# KDM1A, Lysine-specific histone demethylase in Chlorocebus sabaeus

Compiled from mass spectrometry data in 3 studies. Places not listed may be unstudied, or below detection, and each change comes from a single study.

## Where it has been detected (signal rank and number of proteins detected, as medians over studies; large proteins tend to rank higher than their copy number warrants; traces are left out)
- COS-7 cells	no. 1700 of 7900 (1 study)
- Vero E6 cells	no. 2100 of 6100 (1 study)
- Vero E6 cells (Chlorocebus sabaeus with Severe acute respiratory syndrome coronavirus 2)	no. 2000 of 5300 (2 studies, 1700 to 2400)